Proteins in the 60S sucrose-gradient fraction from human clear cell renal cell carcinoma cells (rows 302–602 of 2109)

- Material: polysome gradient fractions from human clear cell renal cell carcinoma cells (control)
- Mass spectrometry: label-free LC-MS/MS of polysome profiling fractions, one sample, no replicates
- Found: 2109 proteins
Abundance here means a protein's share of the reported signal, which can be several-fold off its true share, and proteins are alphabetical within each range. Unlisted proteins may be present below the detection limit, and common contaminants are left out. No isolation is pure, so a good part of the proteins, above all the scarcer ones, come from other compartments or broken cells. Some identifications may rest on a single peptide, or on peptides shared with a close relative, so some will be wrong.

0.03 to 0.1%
- DDX20 (Probable ATP-dependent RNA helicase DDX20) | annotated in: cytoplasm and nucleus
- HSPB1 (Heat shock protein beta-1) | annotated in: cytoplasm and nucleus
- MRPL19 (Large ribosomal subunit protein bL19m) | annotated in: mitochondrion
- MRPL38 (Large ribosomal subunit protein mL38) | annotated in: mitochondrion
- MRPS7 (Small ribosomal subunit protein uS7m) | annotated in: mitochondrion
- NDUFV1 (NADH dehydrogenase [ubiquinone] flavoprotein 1, mitochondrial) | annotated in: mitochondrion
- RRP12 (RRP12-like protein) | annotated in: nucleus and nucleolus
- RSL1D1 (Ribosomal L1 domain-containing protein 1) | annotated in: nucleus and nucleolus
- SRP14 (Signal recognition particle 14 kDa protein) | annotated in: cytoplasm
- U2AF1 (Splicing factor U2AF 35 kDa subunit) | annotated in: nucleus

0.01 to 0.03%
- ABCF2 (ATP-binding cassette sub-family F member 2)
- ACTC1 (Actin, alpha cardiac muscle 1) | annotated in: cytoplasm and cytoskeleton
- ACTN4 (Alpha-actinin-4) | annotated in: nucleus and cytoplasm
- AIMP2 (Aminoacyl tRNA synthase complex-interacting multifunctional protein 2) | annotated in: cytoplasm and cytosol
- ALDH3A2 (Aldehyde dehydrogenase family 3 member A2) | annotated in: microsome membrane and endoplasmic reticulum
- ANAPC1 (Anaphase-promoting complex subunit 1)
- ARCN1 (Coatomer subunit delta) | annotated in: cytoplasm and Golgi
- ATP1A1 (Sodium/potassium-transporting ATPase subunit alpha-1) | annotated in: cell membrane and basolateral cell membrane
- ATP5F1E (ATP synthase F(1) complex subunit epsilon, mitochondrial) | annotated in: mitochondrion
- ATP5MG (ATP synthase F(0) complex subunit g, mitochondrial) | annotated in: mitochondrion
- ATP5PD (ATP synthase peripheral stalk subunit d, mitochondrial) | annotated in: mitochondrion
- ATP6V1A (V-type proton ATPase catalytic subunit A) | annotated in: cytoplasm and cytosol
- ATR (Serine/threonine-protein kinase ATR) | annotated in: nucleus and chromosome
- BRIX1 (Ribosome biogenesis protein BRX1 homolog) | annotated in: nucleus and nucleolus
- BTF3 (Transcription factor BTF3) | annotated in: cytoplasm and nucleus
- BYSL (Bystin) | annotated in: cytoplasm and nucleus
- CALR (Calreticulin) | annotated in: endoplasmic reticulum and cytoplasm
- CAMK2D (Calcium/calmodulin-dependent protein kinase type II subunit delta) | annotated in: cell membrane and sarcolemma
- CANX (Calnexin) | annotated in: endoplasmic reticulum and mitochondrion
- CAPRIN1 (Caprin-1) | annotated in: cytoplasm and cytoplasmic ribonucleoprotein granule
- CAT (Catalase) | annotated in: peroxisome
- CCT5 (T-complex protein 1 subunit epsilon) | annotated in: cytoplasm and cytoskeleton
- CCT7 (T-complex protein 1 subunit eta) | annotated in: cytoplasm
- CD2BP2 (CD2 antigen cytoplasmic tail-binding protein 2) | annotated in: cytoplasm and nucleus
- CD59 (CD59 glycoprotein) | annotated in: cell membrane and secreted
- CDC16 (Cell division cycle protein 16 homolog) | annotated in: cytoplasm and cytoskeleton
- CDC23 (Cell division cycle protein 23 homolog)
- CDC27 (Cell division cycle protein 27 homolog) | annotated in: nucleus and cytoplasm
- CDC5L (Cell division cycle 5-like protein) | annotated in: nucleus and cytoplasm
- CDK1 (Cyclin-dependent kinase 1) | annotated in: nucleus and cytoplasm
- COPG2 (Coatomer subunit gamma-2) | annotated in: cytoplasm and cytosol
- CORO1C (Coronin-1C) | annotated in: cell membrane and cell projection
- CPSF1 (Cleavage and polyadenylation specificity factor subunit 1) | annotated in: nucleus and nucleoplasm
- CPSF6 (Cleavage and polyadenylation specificity factor subunit 6) | annotated in: nucleus and nucleoplasm
- CSE1L (Exportin-2) | annotated in: cytoplasm and nucleus
- CSNK2A2 (Casein kinase II subunit alpha') | annotated in: nucleus and cytoplasm
- DAP3 (Small ribosomal subunit protein mS29) | annotated in: mitochondrion
- DDB1 (DNA damage-binding protein 1) | annotated in: cytoplasm and nucleus
- DDOST (Dolichyl-diphosphooligosaccharide--protein glycosyltransferase 48 kDa subunit) | annotated in: endoplasmic reticulum
- DDX1 (ATP-dependent RNA helicase DDX1) | annotated in: nucleus and cytoplasm
- DDX23 (Probable ATP-dependent RNA helicase DDX23) | annotated in: nucleus and chromosome
- DDX24 (ATP-dependent RNA helicase DDX24) | annotated in: cytoplasm and nucleus
- DDX39B (Spliceosome RNA helicase DDX39B) | annotated in: nucleus and cytoplasm
- DDX3X (ATP-dependent RNA helicase DDX3X) | annotated in: cell membrane and nucleus
- DHX30 (ATP-dependent RNA helicase DHX30) | annotated in: cytoplasm and mitochondrion
- DLST (Dihydrolipoyllysine-residue succinyltransferase component of 2-oxoglutarate dehydrogenase complex, mitochondrial) | annotated in: mitochondrion and nucleus
- DRG1 (Developmentally-regulated GTP-binding protein 1) | annotated in: nucleus and cytoplasm
- DSG2 (Desmoglein-2) | annotated in: cell membrane and cell junction
- DUSP12 (Dual specificity protein phosphatase 12) | annotated in: nucleus and cytoplasm
- DYNC1I2 (Cytoplasmic dynein 1 intermediate chain 2) | annotated in: cytoplasm and cytoskeleton
- DYNC1LI1 (Cytoplasmic dynein 1 light intermediate chain 1) | annotated in: cytoplasm and chromosome
- EBNA1BP2 (Probable rRNA-processing protein EBP2) | annotated in: nucleus and nucleolus
- EEF1B2 (Elongation factor 1-beta)
- EEF1D (Elongation factor 1-delta) | annotated in: nucleus
- EEF1E1 (Eukaryotic translation elongation factor 1 epsilon-1) | annotated in: cytoplasm and cytosol
- EEF1G (Elongation factor 1-gamma)
- EIF2S1 (Eukaryotic translation initiation factor 2 subunit 1) | annotated in: cytoplasm and stress granule
- EIF2S2 (Eukaryotic translation initiation factor 2 subunit 2) | annotated in: cytoplasm and cytosol
- EIF3K (Eukaryotic translation initiation factor 3 subunit K) | annotated in: nucleus and cytoplasm
- EIF3M (Eukaryotic translation initiation factor 3 subunit M) | annotated in: cytoplasm
- EIF4G1 (Eukaryotic translation initiation factor 4 gamma 1) | annotated in: cytoplasm and nucleus
- EIF5A (Eukaryotic translation initiation factor 5A-1) | annotated in: cytoplasm and nucleus
- EIF5B (Eukaryotic translation initiation factor 5B) | annotated in: cytoplasm
- EML4 (Echinoderm microtubule-associated protein-like 4) | annotated in: cytoplasm and cytoskeleton
- EZR (Ezrin) | annotated in: apical cell membrane and cell projection
- FAM83H (Protein FAM83H) | annotated in: cytoplasm and cytoskeleton
- FAT1 (Protocadherin Fat 1) | annotated in: cell membrane and nucleus
- FBXL6 (F-box/LRR-repeat protein 6)
- FBXO21 (F-box only protein 21)
- FLOT1 (Flotillin-1) | annotated in: cell membrane and endosome
- FLOT2 (Flotillin-2) | annotated in: cell membrane and membrane
- FRYL (Protein furry homolog-like)
- FTH1 (Ferritin heavy chain) | annotated in: cytoplasm and lysosome
- G3BP1 (Ras GTPase-activating protein-binding protein 1) | annotated in: cytoplasm and cytosol
- G3BP2 (Ras GTPase-activating protein-binding protein 2) | annotated in: cytoplasm and stress granule
- GADD45GIP1 (Large ribosomal subunit protein mL64) | annotated in: mitochondrion and nucleus
- GANAB (Neutral alpha-glucosidase AB) | annotated in: endoplasmic reticulum and Golgi
- GEMIN5 (Gem-associated protein 5) | annotated in: nucleus and nucleoplasm
- GFPT1 (Glutamine--fructose-6-phosphate aminotransferase [isomerizing] 1)
- GLUD1 (Glutamate dehydrogenase 1, mitochondrial) | annotated in: mitochondrion and endoplasmic reticulum
- GNL3 (Guanine nucleotide-binding protein-like 3) | annotated in: nucleus and nucleolus
- GPI (Glucose-6-phosphate isomerase) | annotated in: cytoplasm and secreted
- GPRC5A (Retinoic acid-induced protein 3) | annotated in: cell membrane and cytoplasmic vesicle membrane
- GSN (Gelsolin) | annotated in: cytoplasm and cytoskeleton
- GYG1 (Glycogenin-1) | annotated in: cytoplasm and nucleus
- H2AC11 (Histone H2A type 1) | annotated in: nucleus and chromosome
- H2BC12 (Histone H2B type 1-K) | annotated in: nucleus and chromosome
- H3C1 (Histone H3.1) | annotated in: nucleus and chromosome
- HACD3 (Very-long-chain (3R)-3-hydroxyacyl-CoA dehydratase 3) | annotated in: endoplasmic reticulum
- HERC2 (E3 ubiquitin-protein ligase HERC2) | annotated in: cytoplasm and cytoskeleton
- HNRNPA0 (Heterogeneous nuclear ribonucleoprotein A0) | annotated in: nucleus
- HNRNPA1 (Heterogeneous nuclear ribonucleoprotein A1) | annotated in: nucleus and cytoplasm
- HNRNPA2B1 (Heterogeneous nuclear ribonucleoproteins A2/B1) | annotated in: nucleus and nucleoplasm
- HNRNPAB (Heterogeneous nuclear ribonucleoprotein A/B) | annotated in: nucleus and cytoplasm
- HNRNPD (Heterogeneous nuclear ribonucleoprotein D0) | annotated in: nucleus and cytoplasm
- HNRNPH1 (Heterogeneous nuclear ribonucleoprotein H) | annotated in: nucleus and nucleoplasm
- HNRNPUL1 (Heterogeneous nuclear ribonucleoprotein U-like protein 1) | annotated in: nucleus
- HNRNPUL2 (Heterogeneous nuclear ribonucleoprotein U-like protein 2) | annotated in: nucleus
- HSP90B1 (Endoplasmin) | annotated in: endoplasmic reticulum and sarcoplasmic reticulum lumen
- HSPA4 (Heat shock 70 kDa protein 4) | annotated in: cytoplasm
- HSPA9 (Stress-70 protein, mitochondrial) | annotated in: mitochondrion and nucleus
- HSPE1 (10 kDa heat shock protein, mitochondrial) | annotated in: mitochondrion
- HTT (Huntingtin) | annotated in: cytoplasm and nucleus
- HUWE1 (E3 ubiquitin-protein ligase HUWE1) | annotated in: cytoplasm and nucleus
- IGF2BP2 (Insulin-like growth factor 2 mRNA-binding protein 2) | annotated in: nucleus and cytoplasm
- IPO5 (Importin-5) | annotated in: cytoplasm and nucleus
- ITPR2 (Inositol 1,4,5-trisphosphate-gated calcium channel ITPR2) | annotated in: endoplasmic reticulum and cytoplasmic vesicle
- KDELR2 (ER lumen protein-retaining receptor 2) | annotated in: endoplasmic reticulum and Golgi
- KHDRBS1 (KH domain-containing, RNA-binding, signal transduction-associated protein 1) | annotated in: nucleus and cytoplasm
- KPNB1 (Importin subunit beta-1) | annotated in: cytoplasm and nucleus
- KTN1 (Kinectin) | annotated in: endoplasmic reticulum
- LARS1 (Leucine--tRNA ligase, cytoplasmic) | annotated in: cytoplasm
- LDHB (L-lactate dehydrogenase B chain) | annotated in: cytoplasm and mitochondrion
- LGALS3BP (Galectin-3-binding protein) | annotated in: secreted and extracellular space
- LIN7C (Protein lin-7 homolog C) | annotated in: cell membrane and basolateral cell membrane
- LMNA (Prelamin-A/C) | annotated in: nucleus and nucleoplasm
- LTV1 (Protein LTV1 homolog) | annotated in: cytoplasm
- LUC7L3 (Luc7-like protein 3) | annotated in: nucleus
- MAGT1 (Dolichyl-diphosphooligosaccharide--protein glycosyltransferase subunit MAGT1) | annotated in: cell membrane and endoplasmic reticulum
- MAP4 (Microtubule-associated protein 4) | annotated in: cytoplasm and cytoskeleton
- MATR3 (Matrin-3) | annotated in: nucleus
- MCM7 (DNA replication licensing factor MCM7) | annotated in: nucleus and chromosome
- MDH2 (Malate dehydrogenase, mitochondrial) | annotated in: mitochondrion
- MOV10 (Helicase MOV-10) | annotated in: cytoplasm and p-body
- MRM3 (rRNA methyltransferase 3, mitochondrial) | annotated in: mitochondrion
- MRPL1 (Large ribosomal subunit protein uL1m) | annotated in: mitochondrion
- MRPL12 (Large ribosomal subunit protein bL12m) | annotated in: mitochondrion
- MRPL13 (Large ribosomal subunit protein uL13m) | annotated in: mitochondrion
- MRPL14 (Large ribosomal subunit protein uL14m) | annotated in: mitochondrion
- MRPL15 (Large ribosomal subunit protein uL15m) | annotated in: mitochondrion
- MRPL16 (Large ribosomal subunit protein uL16m) | annotated in: mitochondrion
- MRPL17 (Large ribosomal subunit protein bL17m) | annotated in: mitochondrion
- MRPL2 (Large ribosomal subunit protein uL2m) | annotated in: mitochondrion
- MRPL20 (Large ribosomal subunit protein bL20m) | annotated in: mitochondrion
- MRPL21 (Large ribosomal subunit protein bL21m) | annotated in: mitochondrion
- MRPL22 (Large ribosomal subunit protein uL22m) | annotated in: mitochondrion
- MRPL23 (Large ribosomal subunit protein uL23m) | annotated in: mitochondrion
- MRPL24 (Large ribosomal subunit protein uL24m) | annotated in: mitochondrion
- MRPL27 (Large ribosomal subunit protein bL27m) | annotated in: mitochondrion
- MRPL28 (Large ribosomal subunit protein bL28m) | annotated in: mitochondrion
- MRPL30 (Large ribosomal subunit protein uL30m) | annotated in: mitochondrion
- MRPL39 (Large ribosomal subunit protein mL39) | annotated in: mitochondrion
- MRPL4 (Large ribosomal subunit protein uL4m) | annotated in: mitochondrion
- MRPL40 (Large ribosomal subunit protein mL40) | annotated in: mitochondrion
- MRPL41 (Large ribosomal subunit protein mL41) | annotated in: mitochondrion
- MRPL43 (Large ribosomal subunit protein mL43) | annotated in: mitochondrion
- MRPL44 (Large ribosomal subunit protein mL44) | annotated in: mitochondrion
- MRPL45 (Large ribosomal subunit protein mL45) | annotated in: mitochondrion
- MRPL48 (Large ribosomal subunit protein mL48) | annotated in: mitochondrion
- MRPL53 (Large ribosomal subunit protein mL53) | annotated in: mitochondrion
- MRPL58 (Large ribosomal subunit protein mL62) | annotated in: mitochondrion
- MRPS14 (Small ribosomal subunit protein uS14m) | annotated in: mitochondrion
- MRPS16 (Small ribosomal subunit protein bS16m) | annotated in: mitochondrion
- MRPS18B (Small ribosomal subunit protein mS40) | annotated in: mitochondrion
- MRPS23 (Small ribosomal subunit protein mS23) | annotated in: mitochondrion
- MRPS25 (Small ribosomal subunit protein mS25) | annotated in: mitochondrion
- MRPS28 (Small ribosomal subunit protein bS1m) | annotated in: mitochondrion
- MRPS30 (Large ribosomal subunit protein mL65) | annotated in: mitochondrion
- MRPS31 (Small ribosomal subunit protein mS31) | annotated in: mitochondrion
- MRPS34 (Small ribosomal subunit protein mS34) | annotated in: mitochondrion
- MRPS35 (Small ribosomal subunit protein mS35) | annotated in: mitochondrion
- MRPS6 (Small ribosomal subunit protein bS6m) | annotated in: mitochondrion
- MT-CO2 (Cytochrome c oxidase subunit 2) | annotated in: mitochondrion
- MTREX (Exosome RNA helicase MTR4) | annotated in: nucleus and nucleoplasm
- MYBBP1A (Myb-binding protein 1A) | annotated in: cytoplasm and nucleus
- MYCBP2 (E3 ubiquitin-protein ligase MYCBP2) | annotated in: nucleus and cell projection
- MYO1D (Unconventional myosin-Id) | annotated in: cytoplasm and perikaryon
- MYO5B (Unconventional myosin-Vb) | annotated in: cytoplasm
- NACA (Nascent polypeptide-associated complex subunit alpha, muscle-specific form) | annotated in: cytoplasm and nucleus
- NAMPT (Nicotinamide phosphoribosyltransferase) | annotated in: nucleus and cytoplasm
- NAP1L1 (Nucleosome assembly protein 1-like 1) | annotated in: nucleus and melanosome
- NAP1L4 (Nucleosome assembly protein 1-like 4) | annotated in: nucleus and cytoplasm
- NCAPD2 (Condensin complex subunit 1) | annotated in: nucleus and cytoplasm
- NDUFA10 (NADH dehydrogenase [ubiquinone] 1 alpha subcomplex subunit 10, mitochondrial) | annotated in: mitochondrion
- NDUFA12 (NADH dehydrogenase [ubiquinone] 1 alpha subcomplex subunit 12) | annotated in: mitochondrion
- NDUFA7 (NADH dehydrogenase [ubiquinone] 1 alpha subcomplex subunit 7) | annotated in: mitochondrion
- NDUFA8 (NADH dehydrogenase [ubiquinone] 1 alpha subcomplex subunit 8) | annotated in: mitochondrion
- NDUFB10 (NADH dehydrogenase [ubiquinone] 1 beta subcomplex subunit 10) | annotated in: mitochondrion
- NDUFS2 (NADH dehydrogenase [ubiquinone] iron-sulfur protein 2, mitochondrial) | annotated in: mitochondrion
- NDUFS3 (NADH dehydrogenase [ubiquinone] iron-sulfur protein 3, mitochondrial) | annotated in: mitochondrion
- NDUFS6 (NADH dehydrogenase [ubiquinone] iron-sulfur protein 6, mitochondrial) | annotated in: mitochondrion
- NDUFS7 (NADH dehydrogenase [ubiquinone] iron-sulfur protein 7, mitochondrial) | annotated in: mitochondrion
- NDUFV2 (NADH dehydrogenase [ubiquinone] flavoprotein 2, mitochondrial) | annotated in: mitochondrion
- NME1 (Nucleoside diphosphate kinase A) | annotated in: cytoplasm and nucleus
- NOB1 (RNA-binding protein NOB1) | annotated in: nucleus
- NOP2 (28S rRNA (cytosine(4447)-C(5))-methyltransferase) | annotated in: nucleus and nucleolus
- NSF (Vesicle-fusing ATPase) | annotated in: cytoplasm
- NUDT21 (Cleavage and polyadenylation specificity factor subunit 5) | annotated in: nucleus and cytoplasm
- NUMA1 (Nuclear mitotic apparatus protein 1) | annotated in: nucleus and nucleoplasm
- OPA1 (Dynamin-like GTPase OPA1, mitochondrial) | annotated in: mitochondrion
- PARP1 (Poly [ADP-ribose] polymerase 1) | annotated in: chromosome and nucleus
- PCBP1 (Poly(rC)-binding protein 1) | annotated in: nucleus and cytoplasm
- PDHA1 (Pyruvate dehydrogenase E1 component subunit alpha, somatic form, mitochondrial) | annotated in: mitochondrion
- PDHX (Pyruvate dehydrogenase protein X component, mitochondrial) | annotated in: mitochondrion
- PES1 (Pescadillo homolog) | annotated in: nucleus and nucleolus
- PEX14 (Peroxisomal membrane protein PEX14) | annotated in: peroxisome
- PFKL (ATP-dependent 6-phosphofructokinase, liver type) | annotated in: cytoplasm
- PHF6 (PHD finger protein 6) | annotated in: nucleus and nucleolus
- POLR2E (DNA-directed RNA polymerases I, II, and III subunit RPABC1) | annotated in: nucleus and nucleolus
- PPL (Periplakin) | annotated in: cell junction and desmosome
- PRDX2 (Peroxiredoxin-2) | annotated in: cytoplasm
- PRKCSH (Glucosidase 2 subunit beta) | annotated in: endoplasmic reticulum
- PRMT5 (Protein arginine N-methyltransferase 5) | annotated in: cytoplasm and nucleus
- PSMA1 (Proteasome subunit alpha type-1) | annotated in: cytoplasm and nucleus
- PSMA3 (Proteasome subunit alpha type-3) | annotated in: cytoplasm and nucleus
- PSMA4 (Proteasome subunit alpha type-4) | annotated in: cytoplasm and nucleus
- PSMA6 (Proteasome subunit alpha type-6) | annotated in: cytoplasm and nucleus
- PSMA7 (Proteasome subunit alpha type-7) | annotated in: cytoplasm and nucleus
- PSMB1 (Proteasome subunit beta type-1) | annotated in: cytoplasm and nucleus
- PSMB5 (Proteasome subunit beta type-5) | annotated in: cytoplasm and nucleus
- PSMB6 (Proteasome subunit beta type-6) | annotated in: cytoplasm and nucleus
- PSMB7 (Proteasome subunit beta type-7) | annotated in: cytoplasm and nucleus
- PSMC3 (26S proteasome regulatory subunit 6A) | annotated in: cytoplasm and nucleus
- PSMC6 (26S proteasome regulatory subunit 10B) | annotated in: cytoplasm and nucleus
- PSMD11 (26S proteasome non-ATPase regulatory subunit 11) | annotated in: nucleus and cytoplasm
- PSMD12 (26S proteasome non-ATPase regulatory subunit 12)
- PSMD13 (26S proteasome non-ATPase regulatory subunit 13)
- PSMD6 (26S proteasome non-ATPase regulatory subunit 6)
- PSMD7 (26S proteasome non-ATPase regulatory subunit 7)
- PSMD8 (26S proteasome non-ATPase regulatory subunit 8)
- PTCD3 (Small ribosomal subunit protein mS39) | annotated in: mitochondrion
- PTPA (Serine/threonine-protein phosphatase 2A activator) | annotated in: cytoplasm and nucleus
- PUF60 (Poly(U)-binding-splicing factor PUF60) | annotated in: nucleus
- RAB1A (Ras-related protein Rab-1A) | annotated in: Golgi and endoplasmic reticulum
- RAD50 (DNA repair protein RAD50) | annotated in: nucleus and chromosome
- RANBP2 (E3 SUMO-protein ligase RanBP2) | annotated in: nucleus and nuclear pore complex
- RANGAP1 (Ran GTPase-activating protein 1) | annotated in: cytoplasm and nucleus
- RBM14 (RNA-binding protein 14) | annotated in: nucleus and nucleolus
- RBM39 (RNA-binding protein 39) | annotated in: nucleus
- RFC4 (Replication factor C subunit 4) | annotated in: nucleus
- RPL26L1 (Ribosomal protein uL24-like)
- RTCB (RNA-splicing ligase RtcB homolog) | annotated in: nucleus and cytoplasm
- SAFB2 (Scaffold attachment factor B2) | annotated in: cytoplasm and nucleus
- SAP18 (Histone deacetylase complex subunit SAP18) | annotated in: nucleus and cytoplasm
- SDAD1 (Protein SDA1 homolog) | annotated in: nucleus and nucleolus
- SF3B1 (Splicing factor 3B subunit 1) | annotated in: nucleus
- SF3B3 (Splicing factor 3B subunit 3) | annotated in: nucleus
- SLC12A2 (Solute carrier family 12 member 2) | annotated in: basolateral cell membrane
- SLC25A1 (Tricarboxylate transport protein, mitochondrial) | annotated in: mitochondrion
- SLC25A24 (Mitochondrial adenyl nucleotide antiporter SLC25A24) | annotated in: mitochondrion
- SMC2 (Structural maintenance of chromosomes protein 2) | annotated in: nucleus and cytoplasm
- SMC4 (Structural maintenance of chromosomes protein 4) | annotated in: nucleus and cytoplasm
- SMG1 (Serine/threonine-protein kinase SMG1) | annotated in: nucleus and cytoplasm
- SNRNP40 (U5 small nuclear ribonucleoprotein 40 kDa protein) | annotated in: nucleus
- SNRNP70 (U1 small nuclear ribonucleoprotein 70 kDa) | annotated in: nucleus and nucleoplasm
- SNRPB (Small nuclear ribonucleoprotein-associated proteins B and B') | annotated in: cytoplasm and cytosol
- SNRPB2 (U2 small nuclear ribonucleoprotein B'') | annotated in: nucleus
- SNRPD1 (Small nuclear ribonucleoprotein Sm D1) | annotated in: cytoplasm and cytosol
- SNRPD3 (Small nuclear ribonucleoprotein Sm D3) | annotated in: cytoplasm and cytosol
- SNRPGP15 (Putative small nuclear ribonucleoprotein G-like protein 15) | annotated in: nucleus
- SQSTM1 (Sequestosome-1) | annotated in: cytoplasmic vesicle and autophagosome
- SRP54 (Signal recognition particle subunit SRP54) | annotated in: nucleus and cytoplasm
- SRP9 (Signal recognition particle 9 kDa protein) | annotated in: cytoplasm
- SRRM2 (Serine/arginine repetitive matrix protein 2) | annotated in: nucleus
- SRSF1 (Serine/arginine-rich splicing factor 1) | annotated in: cytoplasm and nucleus
- SRSF2 (Serine/arginine-rich splicing factor 2) | annotated in: nucleus and nucleoplasm
- SRSF3 (Serine/arginine-rich splicing factor 3) | annotated in: nucleus and cytoplasm
- SRSF7 (Serine/arginine-rich splicing factor 7) | annotated in: nucleus and cytoplasm
- SSB (Lupus La protein) | annotated in: nucleus
- SSBP1 (Single-stranded DNA-binding protein, mitochondrial) | annotated in: mitochondrion
- STAU1 (Double-stranded RNA-binding protein Staufen homolog 1) | annotated in: cytoplasm and rough endoplasmic reticulum
- STIP1 (Stress-induced-phosphoprotein 1) | annotated in: cytoplasm and nucleus
- STT3B (Dolichyl-diphosphooligosaccharide--protein glycosyltransferase subunit STT3B) | annotated in: endoplasmic reticulum
- SUMO2 (Small ubiquitin-related modifier 2) | annotated in: nucleus and pml body
- TALDO1 (Transaldolase) | annotated in: nucleus and cytoplasm
- TCOF1 (Treacle protein) | annotated in: nucleus and nucleolus
- TFRC (Transferrin receptor protein 1) | annotated in: cell membrane and melanosome
- TKT (Transketolase)
- TLN1 (Talin-1) | annotated in: cell projection and ruffle membrane
- TMEM33 (Transmembrane protein 33) | annotated in: endoplasmic reticulum and melanosome
- TMEM43 (Transmembrane protein 43) | annotated in: endoplasmic reticulum and nucleus
- TPI1 (Triosephosphate isomerase) | annotated in: cytoplasm
- TPM4 (Tropomyosin alpha-4 chain) | annotated in: cytoplasm and cytoskeleton
- TRMT1 (tRNA (guanine(26)-N(2))-dimethyltransferase) | annotated in: mitochondrion and nucleus
- TTC12 (Tetratricopeptide repeat protein 12) | annotated in: cytoplasm
- TUBA4A (Tubulin alpha-4A chain) | annotated in: cytoplasm and cytoskeleton
- TUBB (Tubulin beta chain) | annotated in: cytoplasm and cytoskeleton
- TUBGCP2 (Gamma-tubulin complex component 2) | annotated in: cytoplasm and cytoskeleton
- TUBGCP3 (Gamma-tubulin complex component 3) | annotated in: cytoplasm and cytoskeleton
- TUFM (Elongation factor Tu, mitochondrial) | annotated in: mitochondrion
- TXN (Thioredoxin) | annotated in: nucleus and cytoplasm
- TYMP (Thymidine phosphorylase)
- UQCRB (Cytochrome b-c1 complex subunit 7) | annotated in: mitochondrion
- UQCRQ (Cytochrome b-c1 complex subunit 8) | annotated in: mitochondrion
- USP9X (Ubiquitin carboxyl-terminal hydrolase 9X) | annotated in: cytoplasm and cytosol
- VDAC2 (Non-selective voltage-gated ion channel VDAC2) | annotated in: mitochondrion and membrane
- WDR7 (WD repeat-containing protein 7)
- XRCC5 (X-ray repair cross-complementing protein 5) | annotated in: nucleus and nucleolus
- XRCC6 (X-ray repair cross-complementing protein 6) | annotated in: nucleus and chromosome
- XRN2 (5'-3' exoribonuclease 2) | annotated in: nucleus and nucleolus
- YARS1 (Tyrosine--tRNA ligase, cytoplasmic) | annotated in: cytoplasm and nucleus